# At1g54290 Protein translation factor SUI1 homolog 2 in Arabidopsis thaliana

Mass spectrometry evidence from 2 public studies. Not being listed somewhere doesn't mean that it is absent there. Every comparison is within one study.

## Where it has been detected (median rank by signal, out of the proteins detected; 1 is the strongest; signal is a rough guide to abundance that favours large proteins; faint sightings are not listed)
- leaf; no. 2600 of 4300 (1 study)

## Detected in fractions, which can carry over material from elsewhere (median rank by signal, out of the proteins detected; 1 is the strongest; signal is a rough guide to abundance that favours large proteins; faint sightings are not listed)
- seed, monosomes; no. 1300 of 6300 (1 study)

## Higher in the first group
- Cvi-0 vs Col-0, imbibed seeds, monosomal fraction [seeds of Arabidopsis thaliana accession Cvi-0 vs seeds of Arabidopsis thaliana accession Col-0]: 2.9x (n=3)
- Cvi-0 vs Col-0, imbibed seeds, polysomal fraction [seeds of Arabidopsis thaliana accession Cvi-0 vs seeds of Arabidopsis thaliana accession Col-0]: 2.4x (n=3)